Ubiquitin conjugating enzyme E2 Z (UBE2Z) in Oryctolagus cuniculus [A0A5F9C9B1]

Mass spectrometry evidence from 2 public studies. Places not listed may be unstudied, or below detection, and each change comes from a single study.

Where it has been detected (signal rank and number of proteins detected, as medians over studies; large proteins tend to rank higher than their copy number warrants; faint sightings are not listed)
heart left ventricle — no. 2500 of 4300 (1 study)

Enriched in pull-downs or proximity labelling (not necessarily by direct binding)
Atp5 presequence-DHFR pull-down vs DHFR alone — anti-DHFR immunoprecipitates from rabbit reticulocyte lysate containing in vitro synthesized DHFR — quantified only in Atp5-DHFR (n=3)
Oxa1 presequence-DHFR pull-down vs DHFR alone — anti-DHFR immunoprecipitates from rabbit reticulocyte lysate containing in vitro synthesized DHFR — quantified only in Oxa1-DHFR (n=3)
Su9 presequence-DHFR pull-down vs DHFR alone — anti-DHFR immunoprecipitates from rabbit reticulocyte lysate containing in vitro synthesized DHFR — quantified only in Su9-DHFR (n=3)